== Ixodes ricinus V5HNV8, Putative neurofilament heavy polypeptide ==

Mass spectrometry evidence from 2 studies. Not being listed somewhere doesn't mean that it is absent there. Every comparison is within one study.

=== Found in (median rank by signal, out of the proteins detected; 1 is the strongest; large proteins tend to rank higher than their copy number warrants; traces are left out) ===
* midgut | rank 88 of 940 (2 studies, 80 to 97)

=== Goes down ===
* two days of feeding vs unfed, in midgut of Ixodes ricinus nymphs: 1.7-fold (n=3)
* fully fed vs unfed, in midgut of Ixodes ricinus nymphs: 5-fold (n=3)